== Cer 17:1;O2/26:0;O ==

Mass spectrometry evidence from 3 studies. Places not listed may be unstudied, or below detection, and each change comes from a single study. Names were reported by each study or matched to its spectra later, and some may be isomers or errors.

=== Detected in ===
- ear skin (Mus musculus)  2 studies
- whole body (Haemonchus contortus)  1 study
- feces (Mus musculus)  1 study

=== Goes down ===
- Spade vs wild type at 4 weeks [ear skin of mice at 4 weeks of age]: 1.7× (n=3)
- Spade vs wild type at 8 weeks [ear skin of mice at 8 weeks of age]: 2.3× (n=4)
- Spade vs wild type at 10 weeks [ear skin of mice at 10 weeks of age]: 7.7× (n=3)